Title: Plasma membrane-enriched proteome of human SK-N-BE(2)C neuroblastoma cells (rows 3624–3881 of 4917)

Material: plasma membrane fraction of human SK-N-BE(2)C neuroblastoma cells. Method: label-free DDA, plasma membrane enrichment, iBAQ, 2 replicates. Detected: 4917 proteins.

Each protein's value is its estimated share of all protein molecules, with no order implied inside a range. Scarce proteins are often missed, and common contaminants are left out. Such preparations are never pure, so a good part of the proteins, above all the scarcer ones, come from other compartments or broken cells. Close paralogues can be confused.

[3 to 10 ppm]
• AAMP  usual location: cell membrane and cytoplasm
• ABHD6  usual location: late endosome membrane and lysosome
• ADCY6  usual location: cell membrane and cell projection
• AGO2  usual location: cytoplasm and p-body
• ALDH16A1
• ANAPC7  usual location: cytoplasm and cytoskeleton
• ANGPTL2  usual location: secreted
• ANKIB1
• APEH  usual location: cytoplasm
• ARHGAP17  usual location: membrane and cytoplasm
• ARIH2  usual location: nucleus and cytoplasm
• ARMC6
• ASCC2  usual location: nucleus
• ASCC3  usual location: nucleus and cytoplasm
• ATP11B  usual location: recycling endosome membrane and early endosome
• BCKDK  usual location: mitochondrion
• BCLAF1  usual location: cytoplasm and nucleus
• BPTF  usual location: cytoplasm and nucleus
• BRAT1  usual location: nucleus and cytoplasm
• BRCC3  usual location: nucleus and cytoplasm
• C17orf75  usual location: Golgi and cytoplasmic vesicle
• C1QL4  usual location: secreted
• CAMSAP2  usual location: cytoplasm and cytoskeleton
• CCDC22  usual location: endosome and cytoplasm
• CDC42EP4  usual location: endomembrane system and cytoplasm
• CDH10  usual location: cell membrane
• CDH11  usual location: cell membrane
• CDH24  usual location: cell membrane
• CDK12  usual location: nucleus
• CEP170  usual location: cytoplasm and cytoskeleton
• CFDP1  usual location: chromosome and centromere
• CHN1
• CHRM1  usual location: cell membrane and postsynaptic cell membrane
• CLPP  usual location: mitochondrion
• CLSTN3  usual location: postsynaptic cell membrane and endoplasmic reticulum
• CLUH  usual location: cytoplasm and cytoplasmic granule
• CNOT6L  usual location: cytoplasm and nucleus
• COG3  usual location: Golgi
• COMMD1  usual location: nucleus and cytoplasm
• COPG2  usual location: cytoplasm and cytosol
• COQ7  usual location: mitochondrion and nucleus
• COQ8A  usual location: mitochondrion
• CPE  usual location: cytoplasmic vesicle and secretory vesicle
• CPNE4
• CPOX  usual location: mitochondrion
• CPPED1  usual location: cytoplasm
• CPSF7  usual location: nucleus and cytoplasm
• CRACD  usual location: cytoplasm and cytosol
• CRK  usual location: cytoplasm and cell membrane
• CSNK1E  usual location: cytoplasm and nucleus
• CTBP2  usual location: nucleus and synapse
• CUL2  usual location: nucleus
• CUL4A
• DDAH2  usual location: cytoplasm and mitochondrion
• DIRAS1  usual location: cell membrane
• DNAJC1  usual location: endoplasmic reticulum and nucleus
• DNAJC2  usual location: nucleus and cytoplasm
• DNAJC7  usual location: cytoplasm and nucleus
• DNMT1  usual location: nucleus
• DNTTIP2  usual location: nucleus and nucleolus
• DOHH
• DPCD
• DUSP12  usual location: nucleus and cytoplasm
• DUSP3  usual location: nucleus and cytoplasm
• ENDOG  usual location: mitochondrion
• ENTPD4  usual location: cytoplasmic vesicle and autophagosome membrane
• ERI3
• EXOC5  usual location: cytoplasm and midbody
• EXOC8  usual location: cytoplasm and perinuclear region
• EXOSC3  usual location: cytoplasm and nucleus
• EYA3  usual location: cytoplasm and nucleus
• F8A1  usual location: cytoplasm and nucleus
• FABP6  usual location: cytoplasm and membrane
• FIG4  usual location: endosome membrane
• FKBP15  usual location: cytoplasm and cell projection
• FMR1  usual location: cytoplasm and cytoplasmic ribonucleoprotein granule
• FNDC3B  usual location: membrane
• FRAS1  usual location: cell membrane
• FRYL
• FUT11  usual location: endoplasmic reticulum
• GALNT7  usual location: Golgi
• GEMIN4  usual location: cytoplasm and nucleus
• GEMIN5  usual location: nucleus and nucleoplasm
• GFPT1
• GGA1  usual location: Golgi and endosome membrane
• GLTP  usual location: cytoplasm
• GMEB2  usual location: nucleus and cytoplasm
• GRK3  usual location: postsynapse and presynapse
• GRSF1  usual location: mitochondrion and cytoplasm
• GTF3C1  usual location: nucleus
• HMMR  usual location: cell surface and cytoplasm
• HNRNPUL1  usual location: nucleus
• HOOK2  usual location: cytoplasm and cytoskeleton
• HOOK3  usual location: cytoplasm and cytoskeleton
• HTATSF1  usual location: nucleus and chromosome
• IFT46  usual location: cytoplasm and cytoskeleton
• IKBKB  usual location: cytoplasm and nucleus
• IMP4  usual location: nucleus and nucleolus
• IQGAP2
• IQGAP3
• ITGA11  usual location: membrane
• KCNJ8  usual location: membrane
• KCNK1  usual location: cell membrane and recycling endosome
• KCNQ2  usual location: cell membrane
• KDSR  usual location: endoplasmic reticulum
• KIAA1217  usual location: cytoplasm and cytoskeleton
• KIF14  usual location: nucleus and cytoplasm
• KIF23  usual location: nucleus and cytoplasm
• KNTC1  usual location: cytoplasm and nucleus
• LGR5  usual location: cell membrane and Golgi
• LIFR  usual location: cell membrane and secreted
• LIX1L
• LPAR1  usual location: cell surface and cell membrane
• LRCH3  usual location: cytoplasm
• LRRC58
• LRRN2  usual location: membrane
• LTA4H  usual location: cytoplasm
• LYPLAL1  usual location: cytoplasm and cytosol
• LZTR1  usual location: endomembrane system and recycling endosome
• MAP1S  usual location: nucleus and cytoplasm
• MAPK3  usual location: cytoplasm and nucleus
• MARCHF11  usual location: cytoplasmic vesicle membrane
• MCCC1  usual location: mitochondrion
• MCCC2  usual location: mitochondrion
• ME1  usual location: cytoplasm
• MED19  usual location: nucleus
• MFSD6  usual location: membrane
• MOV10  usual location: cytoplasm and p-body
• MPHOSPH10  usual location: nucleus and nucleolus
• MPHOSPH6  usual location: nucleus and nucleolus
• MPV17L2  usual location: membrane and mitochondrion
• MRI1  usual location: nucleus and cytoplasm
• MRPS10  usual location: mitochondrion
• MRPS5  usual location: mitochondrion
• MTCL3  usual location: membrane
• MTMR14  usual location: cytoplasm
• MTMR6  usual location: cytoplasm and endoplasmic reticulum
• MTOR  usual location: lysosome and endoplasmic reticulum
• MTPAP  usual location: cytoplasm and mitochondrion
• MTREX  usual location: nucleus and nucleoplasm
• MTX3  usual location: mitochondrion
• MYCBP2  usual location: nucleus and cell projection
• NAA15  usual location: cytoplasm and nucleus
• NARS2  usual location: mitochondrion
• NCAPG2  usual location: nucleus
• NEDD4  usual location: cytoplasm and nucleus
• NIBAN2  usual location: cytoplasm and cytosol
• NOL10  usual location: nucleus and nucleolus
• NOMO2/NOMO3  usual location: endoplasmic reticulum
• NOP14  usual location: nucleus and nucleolus
• NPR2  usual location: cell membrane
• NRDC  usual location: mitochondrion and cell projection
• NSA2  usual location: nucleus and nucleolus
• NT5DC2  usual location: cytoplasm
• NUP107  usual location: nucleus and nuclear pore complex
• NUP188  usual location: nucleus and nuclear pore complex
• NUP85  usual location: nucleus and nuclear pore complex
• OBSL1  usual location: cytoplasm and cytoskeleton
• ORC2  usual location: nucleus
• OXCT1  usual location: mitochondrion
• PARP16  usual location: endoplasmic reticulum
• PBDC1
• PCDH7  usual location: cell membrane
• PDCL  usual location: cell projection and cilium
• PDXK  usual location: cytoplasm and cytosol
• PEF1  usual location: cytoplasm and endoplasmic reticulum
• PEG10  usual location: extracellular vesicle membrane and cytoplasm
• PELP1  usual location: nucleus and nucleolus
• PGM3
• PIGX  usual location: endoplasmic reticulum
• PISD  usual location: mitochondrion and cytoplasm
• PLEKHA5  usual location: cytoplasm
• PM20D2
• PNN  usual location: nucleus and cell junction
• PNPLA8  usual location: endoplasmic reticulum and mitochondrion
• POFUT2  usual location: endoplasmic reticulum and Golgi
• POLR3D  usual location: nucleus
• POMGNT1  usual location: Golgi
• POMGNT2  usual location: endoplasmic reticulum
• POMT1  usual location: endoplasmic reticulum
• POMT2  usual location: endoplasmic reticulum
• PPAN  usual location: nucleus and nucleolus
• PPIP5K2  usual location: cytoplasm and cytosol
• PRKCI  usual location: cytoplasm and membrane
• PRP4K  usual location: nucleus and chromosome
• PRPF38B  usual location: nucleus
• PRPF6  usual location: nucleus and nucleoplasm
• PSD3  usual location: cell membrane and cell projection
• PTK2  usual location: cell junction and focal adhesion
• PUS7  usual location: nucleus
• PXN  usual location: cytoplasm and cytoskeleton
• RABGAP1  usual location: cytoplasm and cytosol
• RABGGTB
• RAP2B  usual location: recycling endosome membrane
• RASA3  usual location: cell membrane
• RBM15  usual location: nucleus and nucleoplasm
• RBM19  usual location: nucleus and nucleolus
• RFC1  usual location: nucleus
• RHBDD1  usual location: endoplasmic reticulum and mitochondrion
• RRAGA  usual location: cytoplasm and nucleus
• SAMD4B  usual location: cytoplasm and nucleus
• SCAP  usual location: endoplasmic reticulum and Golgi
• SEC24A  usual location: cytoplasmic vesicle and copii-coated vesicle membrane
• SETDB1  usual location: nucleus and cytoplasm
• SHD
• SIAE  usual location: lysosome and cytoplasm
• SMAP2  usual location: cytoplasm
• SMARCA4  usual location: nucleus
• SMNDC1  usual location: nucleus and cajal body
• SNAP47  usual location: endomembrane system and cytoplasm
• SNAP91  usual location: cell membrane and membrane
• SNX9  usual location: cytoplasmic vesicle membrane and cell membrane
• SPAG9  usual location: cytoplasm and perinuclear region
• SPR  usual location: cytoplasm
• SRPK1  usual location: cytoplasm and nucleus
• ST6GALNAC4  usual location: Golgi
• SUCO  usual location: rough endoplasmic reticulum membrane
• SYN2  usual location: synapse
• TANC2  usual location: cell projection and dendritic spine
• TAPBP  usual location: endoplasmic reticulum
• TBCC  usual location: cytoplasm
• TCERG1  usual location: nucleus
• TEX10  usual location: nucleus and nucleoplasm
• TFAP2A/TFAP2E/TFAP2B/…  usual location: nucleus
• TFB1M  usual location: mitochondrion
• THBS3
• THOC2  usual location: nucleus and cytoplasm
• TMEM121B
• TMEM132A  usual location: Golgi and endoplasmic reticulum
• TMEM94  usual location: endoplasmic reticulum
• TNFAIP8  usual location: cytoplasm
• TRAF4  usual location: cytoplasm and nucleus
• TRIO  usual location: cytoplasm and cell projection
• TRIP11  usual location: Golgi and cytoplasm
• TRMT6  usual location: nucleus
• TRMT61A  usual location: nucleus
• TSKU  usual location: secreted
• TUBA4A  usual location: cytoplasm and cytoskeleton
• TUBGCP2  usual location: cytoplasm and cytoskeleton
• TUBGCP3  usual location: cytoplasm and cytoskeleton
• TUBGCP4  usual location: cytoplasm and cytoskeleton
• TXNDC16  usual location: secreted and endoplasmic reticulum
• U2SURP  usual location: nucleus
• UBA6
• UBE2J1  usual location: endoplasmic reticulum
• UFD1  usual location: nucleus and cytoplasm
• UNC45A  usual location: cytoplasm and perinuclear region
• UPF3B  usual location: nucleus and cytoplasm
• UTP6  usual location: nucleus and nucleolus
• VAV2
• VPS11  usual location: endosome and late endosome membrane
• VPS26C  usual location: endosome
• VPS52  usual location: Golgi and endosome membrane
• VWA1  usual location: secreted and extracellular space
• WASF3  usual location: cytoplasm and cytoskeleton
• ZDHHC14  usual location: endoplasmic reticulum and Golgi
• ZNRF1  usual location: endosome and lysosome
• ZPR1  usual location: nucleus and nucleolus